Title: Interleukin-18 receptor 1 (Il18r1) in Mus musculus

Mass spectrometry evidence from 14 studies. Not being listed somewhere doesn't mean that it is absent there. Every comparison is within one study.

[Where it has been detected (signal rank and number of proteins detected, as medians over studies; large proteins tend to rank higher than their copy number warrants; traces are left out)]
blood basophils | #1400 of 3700 (1 study)
bronchoalveolar lavage fluid | #1100 of 1900 (2 studies, 580 to 1500)
natural killer cells | #2400 of 4600 (2 studies, 2300 to 2500)
cytotoxic T cells | #3000 of 6300 (2 studies, 2400 to 3500)
CD4+ T cells | #3800 of 7100 (1 study)
T cells | #4300 of 7400 (1 study)
lung | #5800 of 9700 (1 study)

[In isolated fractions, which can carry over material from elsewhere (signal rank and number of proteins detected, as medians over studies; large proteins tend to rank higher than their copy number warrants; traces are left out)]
induced regulatory T cells, cell surface | #430 of 2400 (1 study)

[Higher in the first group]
Dot1l knockout vs wild type — mouse CD8 T cells activated and expanded in culture for 8 days — 2.1-fold (n=4)

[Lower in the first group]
IL-1β and IL-23 (psoriatic) vs IL-7 alone (homeostatic) — in vitro-expanded IL-17-producing γδ T cells from mouse lymph nodes — 2-fold (n=12)

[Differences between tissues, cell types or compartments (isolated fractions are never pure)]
TIS vs parental cell lysate — Mus musculus T-cell blasts — quantified only in CD8 TIS (n=3)
exosomes vs parental cell lysate — Mus musculus T-cell blasts — quantified only in CD8 exosomes (n=3)